## Temperature effect on polar metabolites in the Antarctic sea-ice diatom Nitzschia lecointei at salinity 40

Axenic Nitzschia lecointei, a diatom from Antarctic sea ice, was cultured at -1 °C or 4 °C in high-salinity medium (salinity 40), mimicking the saltier brine conditions that sea-ice algae experience. Polar metabolites from filtered cells were measured by targeted HILIC LC-MS on a triple quadrupole in positive mode.

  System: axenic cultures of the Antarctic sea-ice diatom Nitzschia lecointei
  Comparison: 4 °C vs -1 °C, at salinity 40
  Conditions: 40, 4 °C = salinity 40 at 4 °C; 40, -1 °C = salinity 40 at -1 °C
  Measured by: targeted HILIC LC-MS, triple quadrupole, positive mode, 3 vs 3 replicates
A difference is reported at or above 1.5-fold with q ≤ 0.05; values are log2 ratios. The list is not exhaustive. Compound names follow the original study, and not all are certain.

Of 38 compounds compared, 1 was higher and 1 lower in “40, 4 °C” than in “40, -1 °C”.

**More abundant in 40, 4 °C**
Metabolite	Log2 fold change	Consistent replicates
S-Adenosylmethionine	+1.6	3/3

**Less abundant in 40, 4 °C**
Metabolite	Log2 fold change	Consistent replicates
Glucosylglycerol	-1.0	3/3

S-adenosylmethionine, the main cellular methyl donor, was higher at 4 °C. Glucosylglycerol, a compatible solute, was lower.